# TG 22:2_38:5

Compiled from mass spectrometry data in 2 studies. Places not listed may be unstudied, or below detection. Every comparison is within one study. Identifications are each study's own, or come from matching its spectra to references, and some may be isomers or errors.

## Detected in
- liver (Mus musculus); 1 study
- liver tumor (Mus musculus); 1 study

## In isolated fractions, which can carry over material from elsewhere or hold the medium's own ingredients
- SH-SY5Y cells, endolysosomes (Homo sapiens); 1 study

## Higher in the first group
- high fat diet vs control diet, both PBS injected — liver of adult male C57BL/6N mice — 4.9-fold (n=4)